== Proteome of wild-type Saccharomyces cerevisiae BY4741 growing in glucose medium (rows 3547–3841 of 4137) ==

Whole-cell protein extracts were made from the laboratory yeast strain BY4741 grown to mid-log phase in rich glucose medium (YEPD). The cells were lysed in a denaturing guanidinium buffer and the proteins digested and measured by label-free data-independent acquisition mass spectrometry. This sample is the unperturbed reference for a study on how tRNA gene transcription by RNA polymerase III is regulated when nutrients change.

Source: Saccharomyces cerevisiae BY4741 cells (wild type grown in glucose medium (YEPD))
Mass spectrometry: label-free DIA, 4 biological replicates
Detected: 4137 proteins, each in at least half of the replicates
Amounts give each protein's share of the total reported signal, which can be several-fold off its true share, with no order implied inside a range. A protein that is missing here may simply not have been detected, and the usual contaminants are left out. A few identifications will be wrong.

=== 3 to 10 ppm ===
{"Symbol": "ABZ2", "Protein name": "Aminodeoxychorismate lyase"}
{"Symbol": "AIM10", "Protein name": "Probable proline--tRNA ligase, mitochondrial"}
{"Symbol": "AIM4", "Protein name": "Altered inheritance of mitochondria protein 4"}
{"Symbol": "APM4", "Protein name": "AP-2 complex subunit mu"}
{"Symbol": "ART5", "Protein name": "Arrestin-related trafficking adapter 5"}
{"Symbol": "BTT1", "Protein name": "Nascent polypeptide-associated complex subunit beta-2"}
{"Symbol": "CAD1", "Protein name": "AP-1-like transcription factor YAP2"}
{"Symbol": "CDC13", "Protein name": "Cell division control protein 13"}
{"Symbol": "CDC4", "Protein name": "Cell division control protein 4"}
{"Symbol": "CHS2", "Protein name": "Chitin synthase 2"}
{"Symbol": "CHS6", "Protein name": "Chitin biosynthesis protein CHS6"}
{"Symbol": "COX11", "Protein name": "Cytochrome c oxidase assembly protein COX11, mitochondrial"}
{"Symbol": "CRM2", "Protein name": "Homeostatic regulator of DAG"}
{"Symbol": "DAS1", "Protein name": "F-box protein DAS1"}
{"Symbol": "DGA1", "Protein name": "Diacylglycerol O-acyltransferase 1"}
{"Symbol": "DMA2", "Protein name": "E3 ubiquitin-protein ligase DMA2"}
{"Symbol": "DNA2", "Protein name": "DNA replication ATP-dependent helicase/nuclease DNA2"}
{"Symbol": "DNF3", "Protein name": "Probable phospholipid-transporting ATPase DNF3"}
{"Symbol": "ECM38", "Protein name": "Glutathione hydrolase proenzyme"}
{"Symbol": "FMS1", "Protein name": "Polyamine oxidase FMS1"}
{"Symbol": "GCN2", "Protein name": "eIF-2-alpha kinase GCN2"}
{"Symbol": "GPC1", "Protein name": "Glycerophosphocholine acyltransferase 1"}
{"Symbol": "HIR2", "Protein name": "Protein HIR2"}
{"Symbol": "HSM3", "Protein name": "DNA mismatch repair protein HSM3"}
{"Symbol": "HSV2", "Protein name": "SVP1-like protein 2"}
{"Symbol": "HXT4", "Protein name": "Low-affinity glucose transporter HXT4"}
{"Symbol": "ICS2", "Protein name": "Increased copper sensitivity protein 2"}
{"Symbol": "IRA2", "Protein name": "Inhibitory regulator protein IRA2"}
{"Symbol": "ITR1", "Protein name": "Myo-inositol transporter 1"}
{"Symbol": "KAP114", "Protein name": "Importin subunit beta-5"}
{"Symbol": "KEI1", "Protein name": "Inositol phosphorylceramide synthase regulatory subunit KEI1"}
{"Symbol": "KIP3", "Protein name": "Kinesin-like protein KIP3"}
{"Symbol": "LTE1", "Protein name": "Guanine nucleotide exchange factor LTE1"}
{"Symbol": "LYP1", "Protein name": "Lysine-specific permease"}
{"Symbol": "MET13", "Protein name": "Methylenetetrahydrofolate reductase 2"}
{"Symbol": "MGR3", "Protein name": "Mitochondrial inner membrane i-AAA protease supercomplex subunit MGR3"}
{"Symbol": "MID1", "Protein name": "Stretch-activated cation channel MID1"}
{"Symbol": "MMR1", "Protein name": "Mitochondrial MYO2 receptor-related protein 1"}
{"Symbol": "MNT3", "Protein name": "Alpha-1,3-mannosyltransferase MNT3"}
{"Symbol": "MON1", "Protein name": "Vacuolar fusion protein MON1"}
{"Symbol": "MRL1", "Protein name": "Mannose 6-phosphate receptor-like protein 1"}
{"Symbol": "MSC2", "Protein name": "Probable zinc transporter MSC2"}
{"Symbol": "NAM2", "Protein name": "Leucine--tRNA ligase, mitochondrial"}
{"Symbol": "NCE103", "Protein name": "Carbonic anhydrase"}
{"Symbol": "NDD1", "Protein name": "Nuclear division defective protein 1"}
{"Symbol": "NNF2", "Protein name": "Protein NNF2"}
{"Symbol": "NNT1", "Protein name": "Protein N-terminal and lysine N-methyltransferase EFM7"}
{"Symbol": "OAR1", "Protein name": "3-oxoacyl-[acyl-carrier-protein] reductase"}
{"Symbol": "PIC2", "Protein name": "Mitochondrial phosphate carrier protein 2"}
{"Symbol": "PKH3", "Protein name": "Serine/threonine-protein kinase PKH3"}
{"Symbol": "PMD1", "Protein name": "Negative regulator of sporulation PMD1"}
{"Symbol": "PNT1", "Protein name": "Pentamidine resistance factor, mitochondrial"}
{"Symbol": "POT1", "Protein name": "3-ketoacyl-CoA thiolase, peroxisomal"}
{"Symbol": "PPZ1", "Protein name": "Serine/threonine-protein phosphatase PP-Z1"}
{"Symbol": "PSR1", "Protein name": "Phosphatase PSR1"}
{"Symbol": "PST1", "Protein name": "Cell wall mannoprotein PST1"}
{"Symbol": "PTH1", "Protein name": "Peptidyl-tRNA hydrolase"}
{"Symbol": "RCN1", "Protein name": "Calcipressin-like protein"}
{"Symbol": "RGD3", "Protein name": "Rho-GTPase-activating protein RGD3"}
{"Symbol": "RHO4", "Protein name": "GTP-binding protein RHO4"}
{"Symbol": "RMD8", "Protein name": "Sporulation protein RMD8"}
{"Symbol": "RMD9", "Protein name": "RNA-binding protein RMD9, mitochondrial"}
{"Symbol": "ROM2", "Protein name": "RHO1 GDP-GTP exchange protein 2"}
{"Symbol": "RPR2", "Protein name": "Ribonuclease P protein subunit RPR2"}
{"Symbol": "RRN10", "Protein name": "RNA polymerase I-specific transcription initiation factor RRN10"}
{"Symbol": "RSE1", "Protein name": "Pre-mRNA-splicing factor RSE1"}
{"Symbol": "SAC3", "Protein name": "Nuclear mRNA export protein SAC3"}
{"Symbol": "SAF1", "Protein name": "SCF-associated factor 1"}
{"Symbol": "SAM50", "Protein name": "Sorting assembly machinery 50 kDa subunit"}
{"Symbol": "SBE2", "Protein name": "Protein SBE2"}
{"Symbol": "SCC2", "Protein name": "Sister chromatid cohesion protein 2"}
{"Symbol": "SDT1", "Protein name": "Suppressor of disruption of TFIIS"}
{"Symbol": "SLG1", "Protein name": "Protein SLG1"}
{"Symbol": "SNT309", "Protein name": "Pre-mRNA-splicing factor SNT309"}
{"Symbol": "SNZ3/SNZ2", "Protein name": "Probable pyridoxal 5'-phosphate synthase subunit SNZ3"}
{"Symbol": "SOG2", "Protein name": "Leucine-rich repeat-containing protein SOG2"}
{"Symbol": "STE7", "Protein name": "Serine/threonine-protein kinase STE7"}
{"Symbol": "STR2", "Protein name": "Cystathionine gamma-synthase"}
{"Symbol": "TFC3", "Protein name": "Transcription factor tau 138 kDa subunit"}
{"Symbol": "TOR1", "Protein name": "Serine/threonine-protein kinase TOR1"}
{"Symbol": "TRF5", "Protein name": "Poly(A) RNA polymerase protein 1"}
{"Symbol": "TRM732", "Protein name": "tRNA (32-2'-O)-methyltransferase regulator TRM732"}
{"Symbol": "TY1B-NL1", "Protein name": "Transposon Ty1-NL1 Gag-Pol polyprotein"}
{"Symbol": "TYE7", "Protein name": "Transcription factor TYE7"}
{"Symbol": "UFE1", "Protein name": "Syntaxin UFE1"}
{"Symbol": "ULS1", "Protein name": "ATP-dependent helicase ULS1"}
{"Symbol": "USA1", "Protein name": "U1 SNP1-associating protein 1"}
{"Symbol": "VHR1", "Protein name": "Transcription factor VHR1"}
{"Symbol": "VHR2", "Protein name": "Transcription factor VHR2"}
{"Symbol": "VPS41", "Protein name": "Vacuolar protein sorting-associated protein 41"}
{"Symbol": "VPS53", "Protein name": "Vacuolar protein sorting-associated protein 53"}
{"Symbol": "VPS9", "Protein name": "Vacuolar protein sorting-associated protein 9"}
{"Symbol": "WAR1", "Protein name": "Weak acid resistance protein 1"}
{"Symbol": "YCR023C", "Protein name": "Major facilitator superfamily domain-containing protein YCR023C"}
{"Symbol": "YEH1", "Protein name": "Sterol esterase 1"}
{"Symbol": "YEH2", "Protein name": "Sterol esterase 2"}
{"Symbol": "YKU80", "Protein name": "ATP-dependent DNA helicase II subunit 2"}
{"Symbol": "YLL032C", "Protein name": "KH domain-containing protein YLL032C"}
{"Symbol": "YMC2", "Protein name": "Carrier protein YMC2, mitochondrial"}
{"Symbol": "YMR265C", "Protein name": "Uncharacterized protein YMR265C"}
{"Symbol": "YNL011C", "Protein name": "Uncharacterized protein YNL011C"}
{"Symbol": "YPR022C", "Protein name": "Zinc finger protein YPR022C"}
{"Symbol": "YRF1-3/YRF1-7/YRF1-1/…", "Protein name": "Y' element ATP-dependent helicase protein 1 copy 3"}

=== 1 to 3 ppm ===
{"Gene": "ACM1", "Description": "APC/C-CDH1 modulator 1"}
{"Gene": "AGX1", "Description": "Alanine--glyoxylate aminotransferase 1"}
{"Gene": "AIM22", "Description": "Putative lipoate-protein ligase A"}
{"Gene": "AIM39", "Description": "Altered inheritance of mitochondria protein 39, mitochondrial"}
{"Gene": "APJ1", "Description": "J domain-containing protein APJ1"}
{"Gene": "APL1", "Description": "AP-2 complex subunit beta"}
{"Gene": "ARP6", "Description": "Actin-like protein ARP6"}
{"Gene": "ATG13", "Description": "Autophagy-related protein 13"}
{"Gene": "ATG16", "Description": "Autophagy protein 16"}
{"Gene": "ATG17", "Description": "Autophagy-related protein 17"}
{"Gene": "ATG26", "Description": "Sterol 3-beta-glucosyltransferase"}
{"Gene": "ATP25", "Description": "ATPase synthesis protein 25, mitochondrial"}
{"Gene": "ATS1", "Description": "Protein KTI13"}
{"Gene": "AVT4", "Description": "Vacuolar amino acid transporter 4"}
{"Gene": "BDH2", "Description": "Probable diacetyl reductase [(R)-acetoin forming] 2"}
{"Gene": "BIR1", "Description": "Chromosomal passenger complex protein BIR1"}
{"Gene": "BIT61", "Description": "Target of rapamycin complex 2 subunit BIT61"}
{"Gene": "BOP3", "Description": "Protein BOP3"}
{"Gene": "BRL1", "Description": "Nucleus export protein BRL1"}
{"Gene": "BUB3", "Description": "Spindle assembly checkpoint protein BUB3"}
{"Gene": "CAF120", "Description": "CCR4-NOT transcriptional complex subunit CAF120"}
{"Gene": "CAF130", "Description": "Protein CAF130"}
{"Gene": "CAK1", "Description": "Serine/threonine-protein kinase CAK1"}
{"Gene": "CAT8", "Description": "Regulatory protein CAT8"}
{"Gene": "CCM1", "Description": "Mitochondrial 15S rRNA processing factor CCM1"}
{"Gene": "CDC27", "Description": "Anaphase-promoting complex subunit CDC27"}
{"Gene": "CIN4", "Description": "GTP-binding protein CIN4"}
{"Gene": "CLB3", "Description": "G2/mitotic-specific cyclin-3"}
{"Gene": "CNN1", "Description": "Inner kinetochore subunit CNN1"}
{"Gene": "CRG1", "Description": "Probable S-adenosylmethionine-dependent methyltransferase CRG1"}
{"Gene": "CUP1-1/CUP1-2", "Description": "Copper metallothionein 1-1"}
{"Gene": "CUP2", "Description": "Transcriptional activator protein CUP2"}
{"Gene": "DAL81", "Description": "Transcriptional activator protein DAL81"}
{"Gene": "DIF1", "Description": "Damage-regulated import facilitator 1"}
{"Gene": "DOA4", "Description": "Ubiquitin carboxyl-terminal hydrolase 4"}
{"Gene": "DSC3", "Description": "DSC E3 ubiquitin ligase complex subunit 3"}
{"Gene": "DSN1", "Description": "Kinetochore-associated protein DSN1"}
{"Gene": "EAF7", "Description": "Chromatin modification-related protein EAF7"}
{"Gene": "EAR1", "Description": "Protein EAR1"}
{"Gene": "ECI1", "Description": "3,2-trans-enoyl-CoA isomerase"}
{"Gene": "EGT2", "Description": "Protein EGT2"}
{"Gene": "ELG1", "Description": "Telomere length regulation protein ELG1"}
{"Gene": "ELM1", "Description": "Serine/threonine-protein kinase ELM1"}
{"Gene": "ENA5", "Description": "Sodium/potassium exporting P-type ATPase 5"}
{"Gene": "ENV7", "Description": "Serine/threonine-protein kinase ENV7"}
{"Gene": "EPL1", "Description": "Enhancer of polycomb-like protein 1"}
{"Gene": "ESBP6", "Description": "Uncharacterized transporter ESBP6"}
{"Gene": "ETP1", "Description": "RING finger protein ETP1"}
{"Gene": "FAR10", "Description": "Factor arrest protein 10"}
{"Gene": "FIT2", "Description": "Facilitator of iron transport 2"}
{"Gene": "FMP40", "Description": "Protein adenylyltransferase SelO, mitochondrial"}
{"Gene": "FMT1", "Description": "Methionyl-tRNA formyltransferase, mitochondrial"}
{"Gene": "FRT1", "Description": "Protein HPH1"}
{"Gene": "FUN26", "Description": "Nucleoside transporter FUN26"}
{"Gene": "GEF1", "Description": "Anion/proton exchange transporter GEF1"}
{"Gene": "GEM1", "Description": "Mitochondrial Rho GTPase 1"}
{"Gene": "GIC1", "Description": "GTPase-interacting component 1"}
{"Gene": "GIS3", "Description": "Protein GIS3"}
{"Gene": "GLE1", "Description": "mRNA export factor GLE1"}
{"Gene": "GPI12", "Description": "N-acetylglucosaminyl-phosphatidylinositol de-N-acetylase"}
{"Gene": "GRS2", "Description": "Glycine--tRNA ligase 2"}
{"Gene": "HEF3", "Description": "Elongation factor 3B"}
{"Gene": "HER2", "Description": "Glutamyl-tRNA(Gln) amidotransferase subunit A, mitochondrial"}
{"Gene": "HIR1", "Description": "Protein HIR1"}
{"Gene": "HRT1", "Description": "RING-box protein HRT1"}
{"Gene": "HST1", "Description": "NAD-dependent protein deacetylase HST1"}
{"Gene": "HSU1", "Description": "Homocysteine/cysteine synthase"}
{"Gene": "IFM1", "Description": "Translation initiation factor IF-2, mitochondrial"}
{"Gene": "IML1", "Description": "Vacuolar membrane-associated protein IML1"}
{"Gene": "IPT1", "Description": "Inositolphosphotransferase 1"}
{"Gene": "IRA1", "Description": "Inhibitory regulator protein IRA1"}
{"Gene": "IRS4", "Description": "Increased rDNA silencing protein 4"}
{"Gene": "ISA1", "Description": "Iron-sulfur assembly protein 1"}
{"Gene": "JJJ2", "Description": "J protein JJJ2"}
{"Gene": "KAP122", "Description": "Importin beta-like protein KAP122"}
{"Gene": "KEL2", "Description": "Kelch repeat-containing protein 2"}
{"Gene": "KHA1", "Description": "K(+)/H(+) antiporter 1"}
{"Gene": "LAM5", "Description": "Membrane-anchored lipid-binding protein LAM5"}
{"Gene": "LAM6", "Description": "Membrane-anchored lipid-binding protein LAM6"}
{"Gene": "LAS21", "Description": "GPI ethanolamine phosphate transferase 2"}
{"Gene": "LDB17", "Description": "Protein LDB17"}
{"Gene": "LDH1", "Description": "Lipid droplet hydrolase 1"}
{"Gene": "LYS14", "Description": "Lysine biosynthesis regulatory protein LYS14"}
{"Gene": "MDM12", "Description": "Mitochondrial distribution and morphology protein 12"}
{"Gene": "MEF2", "Description": "Ribosome-releasing factor 2, mitochondrial"}
{"Gene": "MET16", "Description": "Phosphoadenosine phosphosulfate reductase"}
{"Gene": "MGL2", "Description": "Monoacylglycerol lipase"}
{"Gene": "MNS1", "Description": "Endoplasmic reticulum mannosyl-oligosaccharide 1,2-alpha-mannosidase"}
{"Gene": "MRH4", "Description": "ATP-dependent RNA helicase MRH4, mitochondrial"}
{"Gene": "MRS1", "Description": "Mitochondrial RNA-splicing protein MRS1"}
{"Gene": "MRS4", "Description": "Mitochondrial RNA-splicing protein MRS4"}
{"Gene": "MSD1", "Description": "Aspartate--tRNA ligase, mitochondrial"}
{"Gene": "MSM1", "Description": "Methionine--tRNA ligase, mitochondrial"}
{"Gene": "MTG2", "Description": "GTPase MTG2, mitochondrial"}
{"Gene": "NSI1", "Description": "RNA polymerase I termination factor"}
{"Gene": "NTA1", "Description": "Protein N-terminal amidase"}
{"Gene": "NTR2", "Description": "Pre-mRNA-splicing factor NTR2"}
{"Gene": "NUF2", "Description": "Kinetochore protein NUF2"}
{"Gene": "ODC1", "Description": "Mitochondrial 2-oxodicarboxylate carrier 1"}
{"Gene": "PAD1", "Description": "Flavin prenyltransferase PAD1, mitochondrial"}
{"Gene": "PCP1", "Description": "Rhomboid protein 1, mitochondrial"}
{"Gene": "PET112", "Description": "Glutamyl-tRNA(Gln) amidotransferase subunit B, mitochondrial"}
{"Gene": "PET117", "Description": "Protein PET117, mitochondrial"}
{"Gene": "PET54", "Description": "Protein PET54"}
{"Gene": "PEX17", "Description": "Peroxisomal membrane protein PEX17"}
{"Gene": "PEX29", "Description": "Peroxisomal membrane protein PEX29"}
{"Gene": "PEX8", "Description": "Peroxisomal biogenesis factor 8"}
{"Gene": "PFS2", "Description": "Polyadenylation factor subunit 2"}
{"Gene": "PHM7", "Description": "Phosphate metabolism protein 7"}
{"Gene": "PHR1", "Description": "Deoxyribodipyrimidine photo-lyase, mitochondrial"}
{"Gene": "PIF1", "Description": "ATP-dependent DNA helicase PIF1"}
{"Gene": "PIN2", "Description": "[PSI+] induction protein 2"}
{"Gene": "PNS1", "Description": "Protein PNS1"}
{"Gene": "POG1", "Description": "Transcriptional activator POG1"}
{"Gene": "PPM2", "Description": "tRNA wybutosine-synthesizing protein 4"}
{"Gene": "PRI2", "Description": "DNA primase large subunit"}
{"Gene": "PRM5", "Description": "Pheromone-regulated membrane protein 5"}
{"Gene": "PRP16", "Description": "Pre-mRNA-splicing factor ATP-dependent RNA helicase PRP16"}
{"Gene": "PRP22", "Description": "Pre-mRNA-splicing factor ATP-dependent RNA helicase PRP22"}
{"Gene": "PRP39", "Description": "Pre-mRNA-processing factor 39"}
{"Gene": "PSD2", "Description": "Phosphatidylserine decarboxylase proenzyme 2"}
{"Gene": "PTP3", "Description": "Tyrosine-protein phosphatase 3"}
{"Gene": "RAD1", "Description": "DNA repair protein RAD1"}
{"Gene": "RAD10", "Description": "DNA repair protein RAD10"}
{"Gene": "RAD3", "Description": "General transcription and DNA repair factor IIH helicase subunit XPD/RAD3"}
{"Gene": "RAD9", "Description": "DNA repair protein RAD9"}
{"Gene": "RDS2", "Description": "Regulator of drug sensitivity 2"}
{"Gene": "REX3", "Description": "RNA exonuclease 3"}
{"Gene": "RGI2", "Description": "Respiratory growth induced protein 2"}
{"Gene": "RGT1", "Description": "Glucose transport transcription regulator RGT1"}
{"Gene": "RIB7", "Description": "2,5-diamino-6-ribosylamino-4(3H)-pyrimidinone 5'-phosphate reductase"}
{"Gene": "RIM15", "Description": "Serine/threonine-protein kinase RIM15"}
{"Gene": "ROY1", "Description": "Non-SCF-type F-box protein ROY1"}
{"Gene": "RPM2", "Description": "Ribonuclease P protein component, mitochondrial"}
{"Gene": "RSM26", "Description": "Small ribosomal subunit protein mS42"}
{"Gene": "RTC1", "Description": "Restriction of telomere capping protein 1"}
{"Gene": "SAD1", "Description": "Pre-mRNA-splicing factor SAD1"}
{"Gene": "SEC39", "Description": "Protein transport protein SEC39"}
{"Gene": "SEN34", "Description": "tRNA-splicing endonuclease subunit SEN34"}
{"Gene": "SFC1", "Description": "Succinate/fumarate mitochondrial transporter"}
{"Gene": "SHY1", "Description": "Cytochrome oxidase assembly protein SHY1"}
{"Gene": "SIF2", "Description": "SIR4-interacting protein SIF2"}
{"Gene": "SKI7", "Description": "Superkiller protein 7"}
{"Gene": "SLD2", "Description": "DNA replication regulator SLD2"}
{"Gene": "SLO1", "Description": "SCOCO-like protein 1"}
{"Gene": "SNX41", "Description": "Sorting nexin-41"}
{"Gene": "SNZ1", "Description": "Pyridoxal 5'-phosphate synthase subunit SNZ1"}
{"Gene": "SOM1", "Description": "Protein SOM1, mitochondrial"}
{"Gene": "SPT10", "Description": "Protein SPT10"}
{"Gene": "SPT23", "Description": "Protein SPT23"}
{"Gene": "SRS2", "Description": "ATP-dependent DNA helicase SRS2"}
{"Gene": "SSN2", "Description": "Mediator of RNA polymerase II transcription subunit 13"}
{"Gene": "SUE1", "Description": "Protein SUE1, mitochondrial"}
{"Gene": "SWM1", "Description": "Anaphase-promoting complex subunit SWM1"}
{"Gene": "TAF3", "Description": "Transcription initiation factor TFIID subunit 3"}
{"Gene": "TDA9", "Description": "Probable transcription factor TDA9"}
{"Gene": "TEC1", "Description": "Ty transcription activator TEC1"}
{"Gene": "TEM1", "Description": "Protein TEM1"}
{"Gene": "TFC8", "Description": "Transcription factor tau 60 kDa subunit"}
{"Gene": "TKL2", "Description": "Transketolase 2"}
{"Gene": "TPN1", "Description": "Vitamin B6 transporter TPN1"}
{"Gene": "TRM13", "Description": "tRNA:m(4)X modification enzyme TRM13"}
{"Gene": "TVP18", "Description": "Golgi apparatus membrane protein TVP18"}
{"Gene": "TVP23", "Description": "Golgi apparatus membrane protein TVP23"}
{"Gene": "UIP3", "Description": "ULP1-interacting protein 3"}
{"Gene": "URN1", "Description": "Pre-mRNA-splicing factor URN1"}
{"Gene": "VPH2", "Description": "Vacuolar ATPase assembly integral membrane protein VPH2"}
{"Gene": "VPS36", "Description": "Vacuolar protein-sorting-associated protein 36"}
{"Gene": "WHI5", "Description": "G1-specific transcriptional repressor WHI5"}
{"Gene": "YAP1801", "Description": "Clathrin coat assembly protein AP180A"}
{"Gene": "YAP7", "Description": "AP-1-like transcription factor YAP7"}
{"Gene": "YBR238C", "Description": "RNA-binding protein RMD9-like, mitochondrial"}
{"Gene": "YDL183C", "Description": "Uncharacterized protein YDL183C"}
{"Gene": "YGR035C", "Description": "Uncharacterized protein YGR035C"}
{"Gene": "YGR122W", "Description": "Uncharacterized protein YGR122W"}
{"Gene": "YGR127W", "Description": "Uncharacterized protein YGR127W"}
{"Gene": "YJL070C", "Description": "Inactive deaminase YJL070C"}
{"Gene": "YJR015W", "Description": "Uncharacterized endoplasmic reticulum membrane protein YJR015W"}
{"Gene": "YJR056C", "Description": "Uncharacterized protein YJR056C"}
{"Gene": "YJR098C", "Description": "Uncharacterized protein YJR098C"}
{"Gene": "YLR281C", "Description": "Uncharacterized peptide chain release factor-like protein YLR281C, mitochondrial"}
{"Gene": "YLR339C", "Description": "Putative uncharacterized protein YLR339C"}
{"Gene": "YLR352W", "Description": "F-box protein YLR352W"}
{"Gene": "YND1", "Description": "Golgi apyrase"}
{"Gene": "YNL095C", "Description": "Uncharacterized transporter YNL095C"}
{"Gene": "YNL193W", "Description": "Uncharacterized protein YNL193W"}
{"Gene": "YOR111W", "Description": "dTTP/UTP pyrophosphatase"}
{"Gene": "YPL229W", "Description": "Uncharacterized protein YPL229W"}
{"Gene": "YPR147C", "Description": "Lipid droplet-associated triacylglycerol lipase"}
{"Gene": "YPT35", "Description": "Endosomal/vacuolar adapter protein YPT35"}
{"Gene": "ZRG17", "Description": "Protein ZRG17"}
{"Gene": "ZRG8", "Description": "Zinc-regulated protein 8"}